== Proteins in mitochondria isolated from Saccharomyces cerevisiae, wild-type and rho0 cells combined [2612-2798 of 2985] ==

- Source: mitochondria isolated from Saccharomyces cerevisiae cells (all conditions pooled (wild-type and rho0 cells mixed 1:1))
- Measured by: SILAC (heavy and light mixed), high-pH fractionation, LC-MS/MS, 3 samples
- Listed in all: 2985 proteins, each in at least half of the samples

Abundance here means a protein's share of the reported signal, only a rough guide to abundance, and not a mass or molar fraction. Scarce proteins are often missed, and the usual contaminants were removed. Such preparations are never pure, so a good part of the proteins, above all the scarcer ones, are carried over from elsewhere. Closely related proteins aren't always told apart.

- QNS1, Glutamine-dependent NAD(+) synthetase  6.2 ppm
- RAD2, DNA repair protein RAD2  6.2 ppm, usual location: nucleus
- CAB5, Dephospho-CoA kinase CAB5  6.2 ppm, usual location: endoplasmic reticulum and mitochondrion
- YMR160W, Uncharacterized protein YMR160W  6.2 ppm
- ROM2, RHO1 GDP-GTP exchange protein 2  6.1 ppm
- UNG1, Uracil-DNA glycosylase  6.1 ppm, usual location: mitochondrion and nucleus
- RPS10A, Small ribosomal subunit protein eS10A  6.1 ppm, usual location: cytoplasm
- MEU1, S-methyl-5'-thioadenosine phosphorylase  6.1 ppm, usual location: cytoplasm and nucleus
- AGE2, ADP-ribosylation factor GTPase-activating protein effector protein 2  6.1 ppm, usual location: cytoplasm and Golgi
- ASI2, Protein ASI2  6.1 ppm, usual location: nucleus
- ERD2, ER lumen protein-retaining receptor  6 ppm, usual location: endoplasmic reticulum
- SRB7, Mediator of RNA polymerase II transcription subunit 21  6 ppm, usual location: nucleus
- NUP2, Nucleoporin NUP2  6 ppm, usual location: nucleus and nuclear pore complex
- EXG1, Glucan 1,3-beta-glucosidase I/II  6 ppm, usual location: secreted and cell wall
- CBS2, Cytochrome B translational activator CBS2  6 ppm, usual location: mitochondrion
- GYP5, GTPase-activating protein GYP5  6 ppm, usual location: cytoplasm and bud
- YBR085C-A, Uncharacterized protein YBR085C-A  6 ppm, usual location: cytoplasm and nucleus
- SAT4, Serine/threonine-protein kinase HAL4/SAT4  6 ppm
- YGR210C, Uncharacterized GTP-binding protein YGR210C  5.9 ppm
- MNT3, Alpha-1,3-mannosyltransferase MNT3  5.9 ppm, usual location: Golgi
- SVF1, Ceramide-binding protein SVF1  5.9 ppm, usual location: Golgi and endoplasmic reticulum
- KAR3, Kinesin-like protein KAR3  5.9 ppm, usual location: cytoplasm and cytoskeleton
- PPG1, Serine/threonine-protein phosphatase PP2A-like PPG1  5.8 ppm
- GLC3, 1,4-alpha-glucan-branching enzyme  5.8 ppm, usual location: cytoplasm
- RPP1, Ribonuclease P/MRP protein subunit RPP1  5.8 ppm, usual location: nucleus
- RIM20, pH-response regulator protein palA/RIM20  5.8 ppm, usual location: cytoplasm and nucleus
- SAY1, Steryl acetyl hydrolase 1  5.8 ppm, usual location: endoplasmic reticulum
- PDP3, NuA3 HAT complex component PDP3  5.8 ppm, usual location: nucleus and cytoplasm
- EMW1, Essential for maintenance of the cell wall protein 1  5.8 ppm, usual location: cytoplasm and nucleus
- RPS14B, Small ribosomal subunit protein uS11B  5.8 ppm, usual location: cytoplasm and nucleus
- NSE1, Non-structural maintenance of chromosomes element 1  5.8 ppm, usual location: nucleus
- ESF2, Pre-rRNA-processing protein ESF2  5.7 ppm, usual location: nucleus and nucleolus
- RNY1, Ribonuclease T2-like  5.7 ppm, usual location: vacuole and cytoplasm
- TDA5, Uncharacterized oxidoreductase TDA5  5.7 ppm, usual location: mitochondrion
- TMA10, Translation machinery-associated protein 10  5.7 ppm, usual location: cytoplasm and nucleus
- BFA1, Mitotic check point protein BFA1  5.7 ppm, usual location: cytoplasm and cytoskeleton
- BSP1, F-actin capping regulator BSP1  5.7 ppm, usual location: cytoplasm and cytoskeleton
- SPT14, Phosphatidylinositol N-acetylglucosaminyltransferase GPI3 subunit  5.7 ppm, usual location: endoplasmic reticulum
- PEX10, Peroxisome biogenesis factor 10  5.7 ppm, usual location: peroxisome
- RTT107, Regulator of Ty1 transposition protein 107  5.7 ppm, usual location: nucleus
- MUD2, Splicing factor MUD2  5.7 ppm
- RIO2, Serine/threonine-protein kinase RIO2  5.7 ppm, usual location: cytoplasm and nucleus
- MDM34, Mitochondrial distribution and morphology protein 34  5.6 ppm, usual location: mitochondrion
- YLR361C-A, Uncharacterized protein YLR361C-A  5.6 ppm
- PEX15, Peroxisomal membrane protein PEX15  5.6 ppm, usual location: peroxisome and endoplasmic reticulum
- HTD2, Hydroxyacyl-thioester dehydratase type 2, mitochondrial  5.6 ppm, usual location: mitochondrion
- RSE1, Pre-mRNA-splicing factor RSE1  5.6 ppm, usual location: nucleus
- ADE57, Bifunctional purine biosynthetic protein ADE5,7  5.6 ppm, usual location: cytoplasm
- PMI40, Mannose-6-phosphate isomerase  5.6 ppm, usual location: cytoplasm
- CAB4, Phosphopantetheine adenylyltransferase  5.5 ppm, usual location: cytoplasm and nucleus
- IZH2, ADIPOR-like receptor IZH2  5.5 ppm, usual location: membrane
- PRE4, Proteasome subunit beta type-7  5.5 ppm, usual location: cytoplasm and nucleus
- VPS16, Vacuolar protein sorting-associated protein 16  5.5 ppm, usual location: cytoplasm and vacuole
- ELP6, Elongator complex protein 6  5.5 ppm, usual location: cytoplasm and nucleus
- YOR385W, Uncharacterized protein YOR385W  5.4 ppm, usual location: cytoplasm
- ADE17, Bifunctional purine biosynthesis protein ADE17  5.4 ppm, usual location: cytoplasm and cytosol
- SKO1, CRE-binding bZIP protein SKO1  5.4 ppm, usual location: nucleus
- YPR089W, Dilute domain-containing protein YPR089W  5.4 ppm, usual location: Golgi
- GSY1, Glycogen [starch] synthase isoform 1  5.4 ppm
- NRP1, Putative RNA-binding protein involved in heterochromatin assembly  5.4 ppm, usual location: chromosome and nucleus
- SBE22, Protein SBE22  5.4 ppm, usual location: cytoplasm and Golgi
- YHR138C, Uncharacterized protein YHR138C  5.4 ppm
- PBS2, MAP kinase kinase PBS2  5.3 ppm, usual location: cytoplasm
- NEM1, Nuclear envelope morphology protein 1  5.3 ppm, usual location: endoplasmic reticulum and nucleus
- VAM3, Syntaxin VAM3  5.3 ppm, usual location: vacuole
- CLP1, mRNA cleavage and polyadenylation factor CLP1  5.3 ppm, usual location: nucleus
- PDX3, Pyridoxamine 5'-phosphate oxidase  5.2 ppm, usual location: mitochondrion
- BST1, GPI inositol-deacylase  5.2 ppm, usual location: endoplasmic reticulum
- PDR17, Phosphatidylinositol transfer protein PDR17  5.2 ppm, usual location: cytoplasm and microsome
- RTT10, tRNA (34-2'-O)-methyltransferase regulator RTT10  5.2 ppm, usual location: cytoplasm and endosome
- HO, Homothallic switching endonuclease  5.1 ppm, usual location: nucleus
- MGA2, Protein MGA2  5.1 ppm, usual location: membrane
- RRP45, Exosome complex component RRP45  5.1 ppm, usual location: cytoplasm and nucleus
- BUD14, Bud site selection protein 14  5.1 ppm
- RXT3, Transcriptional regulatory protein RXT3  5.1 ppm, usual location: nucleus
- GRX6, Monothiol glutaredoxin-6  5.1 ppm, usual location: vacuole
- FAP1, FKBP12-associated protein 1  5.1 ppm, usual location: cytoplasm and nucleus
- BNI4, Protein BNI4  5.1 ppm
- LRP1, Exosome complex protein LRP1  5.1 ppm, usual location: nucleus
- FYV4, Small ribosomal subunit protein mS41  5 ppm, usual location: mitochondrion
- PGM2, Phosphoglucomutase 2  5 ppm, usual location: cytoplasm
- YJL193W, Uncharacterized transporter YJL193W  5 ppm, usual location: membrane
- CEP3, Centromere DNA-binding protein complex CBF3 subunit B  5 ppm, usual location: nucleus and chromosome
- PRP6, Pre-mRNA-splicing factor 6  5 ppm, usual location: nucleus
- AIM14, Probable metalloreductase AIM14  5 ppm, usual location: membrane
- SMD1, Small nuclear ribonucleoprotein Sm D1  4.9 ppm, usual location: nucleus and cytoplasm
- FRT1, Protein HPH1  4.9 ppm, usual location: endoplasmic reticulum
- MRX9, MIOREX complex component 9  4.9 ppm, usual location: mitochondrion
- RHB1, GTP-binding protein RHB1  4.9 ppm, usual location: cell membrane
- SCC4, MAU2 chromatid cohesion factor homolog  4.9 ppm, usual location: nucleus
- CYK3, Cytokinesis protein 3  4.8 ppm, usual location: cytoplasm and bud neck
- YPL150W, Putative serine/threonine-protein kinase YPL150W  4.8 ppm
- RAD23, UV excision repair protein RAD23  4.8 ppm, usual location: nucleus and cytoplasm
- RGC1, Regulator of the glycerol channel 1  4.8 ppm, usual location: cytoplasm
- RAD9, DNA repair protein RAD9  4.8 ppm, usual location: nucleus
- MTC4, Maintenance of telomere capping protein 4  4.8 ppm, usual location: membrane and cytoplasm
- UBP8, Ubiquitin carboxyl-terminal hydrolase 8  4.8 ppm, usual location: nucleus
- THP2, THO complex subunit THP2  4.7 ppm, usual location: nucleus
- DGR2, 2-deoxy-glucose resistant protein 2  4.7 ppm
- REI1, Cytoplasmic 60S subunit biogenesis factor REI1  4.7 ppm, usual location: cytoplasm
- UBP13, Ubiquitin carboxyl-terminal hydrolase 13  4.7 ppm
- MSN5, Protein MSN5  4.7 ppm
- CTK2, CTD kinase subunit beta  4.7 ppm, usual location: nucleus and nucleolus
- YMR265C, Uncharacterized protein YMR265C  4.6 ppm
- MAK3, N-alpha-acetyltransferase 30  4.6 ppm, usual location: cytoplasm and nucleus
- ATG15, Putative lipase ATG15  4.6 ppm, usual location: endosome and multivesicular body membrane
- JSN1, Protein JSN1  4.6 ppm
- CSF1, Protein CSF1  4.6 ppm, usual location: cell membrane and endoplasmic reticulum
- MPC2, Mitochondrial pyruvate carrier 2  4.6 ppm, usual location: mitochondrion
- SPP41, Protein SPP41  4.6 ppm, usual location: nucleus
- PRP45, Pre-mRNA-processing protein 45  4.6 ppm, usual location: nucleus
- COS9, Protein COS9  4.6 ppm, usual location: membrane
- ISU2, Iron sulfur cluster assembly protein 2, mitochondrial  4.5 ppm, usual location: mitochondrion
- MSN4, Zinc finger protein MSN4  4.5 ppm, usual location: cytoplasm and nucleus
- OAR1, 3-oxoacyl-[acyl-carrier-protein] reductase  4.5 ppm, usual location: mitochondrion
- YBL086C, Uncharacterized protein YBL086C  4.5 ppm
- SFM1, Protein arginine N-methyltransferase SFM1  4.5 ppm, usual location: cytoplasm
- RPL29, Large ribosomal subunit protein eL29  4.5 ppm, usual location: cytoplasm
- YBR126W-A, Uncharacterized protein YBR126W-A  4.5 ppm, usual location: endoplasmic reticulum and membrane
- SLM3, Mitochondrial tRNA-specific 2-thiouridylase 1  4.5 ppm, usual location: mitochondrion
- YKL075C, Uncharacterized protein YKL075C  4.5 ppm
- CEG1, mRNA-capping enzyme subunit alpha  4.4 ppm, usual location: nucleus
- ALG7, UDP-N-acetylglucosamine--dolichyl-phosphate N-acetylglucosaminephosphotransferase  4.4 ppm, usual location: endoplasmic reticulum
- YBR197C, Uncharacterized protein YBR197C  4.4 ppm
- MRPL16, Large ribosomal subunit protein uL16m  4.4 ppm, usual location: mitochondrion
- YNL095C, Uncharacterized transporter YNL095C  4.3 ppm, usual location: membrane
- YGL114W, Putative oligopeptide transporter YGL114W  4.3 ppm, usual location: membrane
- GPI2, Phosphatidylinositol N-acetylglucosaminyltransferase GPI2 subunit  4.3 ppm, usual location: membrane
- MAC1, Metal-binding activator 1  4.3 ppm, usual location: nucleus
- TFB1, General transcription and DNA repair factor IIH subunit TFB1  4.3 ppm, usual location: nucleus
- RFM1, Repression factor of MSEs protein 1  4.3 ppm, usual location: nucleus
- SKI6, Exosome complex component SKI6  4.3 ppm, usual location: cytoplasm and nucleus
- GCD2, Translation initiation factor eIF2B subunit delta  4.3 ppm, usual location: cytoplasm and cytosol
- PFA4, Palmitoyltransferase PFA4  4.3 ppm, usual location: endoplasmic reticulum
- PRP28, Pre-mRNA-splicing ATP-dependent RNA helicase PRP28  4.2 ppm, usual location: cytoplasm and nucleus
- ASI1, ERAD-associated E3 ubiquitin-protein ligase ASI1  4.2 ppm, usual location: nucleus
- APL6, AP-3 complex subunit beta  4.2 ppm, usual location: Golgi and cytoplasmic vesicle
- KRE28, Outer kinetochore KNL1 complex subunit KRE28  4.2 ppm, usual location: nucleus and chromosome
- STE5, Protein STE5  4.2 ppm, usual location: cytoplasm
- RTK1, Probable serine/threonine-protein kinase RTK1  4.1 ppm
- TAP42, Type 2A phosphatase-associated protein 42  4.1 ppm
- MPO1, 2-hydroxy-palmitic acid dioxygenase MPO1  4.1 ppm, usual location: endoplasmic reticulum
- ADE1, Phosphoribosylaminoimidazole-succinocarboxamide synthase  4.1 ppm
- PET127, Putative mitochondrial translation system component PET127  4.1 ppm, usual location: mitochondrion
- DAD1, DASH complex subunit DAD1  4.1 ppm, usual location: nucleus and cytoplasm
- ALK1, Serine/threonine-protein kinase Haspin homolog ALK1  4.1 ppm
- STE14, Protein-S-isoprenylcysteine O-methyltransferase  4.1 ppm, usual location: endoplasmic reticulum
- TRR2, Thioredoxin reductase 2, mitochondrial  4.1 ppm, usual location: mitochondrion
- YPL107W, UPF0651 protein YPL107W, mitochondrial  4.1 ppm, usual location: mitochondrion
- SCH9, Serine/threonine-protein kinase SCH9  4.1 ppm
- FAR3, Factor arrest protein 3  4.1 ppm, usual location: endoplasmic reticulum
- VPS15, Serine/threonine-protein kinase VPS15  4.1 ppm, usual location: Golgi and endosome membrane
- DEP1, Transcriptional regulatory protein DEP1  4 ppm, usual location: cytoplasm and nucleus
- YOL075C, Uncharacterized ABC transporter ATP-binding protein/permease YOL075C  4 ppm, usual location: membrane
- TFC1, Transcription factor tau 95 kDa subunit  4 ppm, usual location: nucleus
- NTH2, Probable trehalase  4 ppm
- PTC6, [Pyruvate dehydrogenase [acetyl-transferring]]-phosphatase 2, mitochondrial  4 ppm, usual location: mitochondrion
- VPS3, Vacuolar protein sorting-associated protein 3  3.9 ppm, usual location: cytoplasm
- CRH1, Congo red hypersensitive protein 1  3.9 ppm, usual location: secreted and cell wall
- YNL134C, Uncharacterized protein YNL134C  3.9 ppm
- YMR196W, Uncharacterized protein YMR196W  3.9 ppm
- SMF2, Manganese transporter SMF2  3.9 ppm, usual location: vacuole and vesicle
- APM1, AP-1 complex subunit mu-1-I  3.9 ppm, usual location: cytoplasmic vesicle and clathrin-coated vesicle membrane
- HMI1, ATP-dependent DNA helicase HMI1, mitochondrial  3.9 ppm, usual location: mitochondrion
- LEU3, Regulatory protein LEU3  3.9 ppm, usual location: nucleus
- FAF1, Protein FAF1  3.9 ppm, usual location: nucleus and nucleolus
- UIP3, ULP1-interacting protein 3  3.9 ppm, usual location: nucleus and cell membrane
- YCR023C, Major facilitator superfamily domain-containing protein YCR023C  3.9 ppm, usual location: membrane
- NOB1, 20S-pre-rRNA D-site endonuclease NOB1  3.9 ppm, usual location: cytoplasm and nucleus
- SEI1, Seipin  3.8 ppm, usual location: endoplasmic reticulum
- SUR1, Mannosyl phosphorylinositol ceramide synthase SUR1  3.8 ppm, usual location: membrane
- SPT23, Protein SPT23  3.8 ppm
- RAD33, DNA repair protein RAD33  3.8 ppm, usual location: nucleus
- SXM1, Importin beta SMX1  3.8 ppm, usual location: cytoplasm and nucleus
- SPP1, COMPASS component SPP1  3.8 ppm, usual location: nucleus
- PLP2, Phosducin-like protein 2  3.8 ppm, usual location: cytoplasm
- INP52, Polyphosphatidylinositol phosphatase INP52  3.8 ppm, usual location: cytoplasm and cytoskeleton
- SDH6, Succinate dehydrogenase assembly factor 1, mitochondrial  3.7 ppm, usual location: mitochondrion
- HUA2, Protein HUA2  3.7 ppm, usual location: cytoplasm
- ENT3, Epsin-3  3.7 ppm, usual location: cytoplasm and Golgi
- YHL017W, Uncharacterized membrane protein YHL071W  3.7 ppm, usual location: Golgi
- SIF2, SIR4-interacting protein SIF2  3.7 ppm, usual location: nucleus
- ESA1, Histone acetyltransferase ESA1  3.7 ppm
- GCR2, Glycolytic genes transcriptional activator GCR2  3.7 ppm, usual location: nucleus
- VPS34, Phosphatidylinositol 3-kinase VPS34  3.7 ppm, usual location: Golgi and endosome membrane
- IPI1, Pre-rRNA-processing protein IPI1  3.7 ppm, usual location: nucleus
- PKP2, [Pyruvate dehydrogenase (acetyl-transferring)] kinase 2, mitochondrial  3.6 ppm, usual location: mitochondrion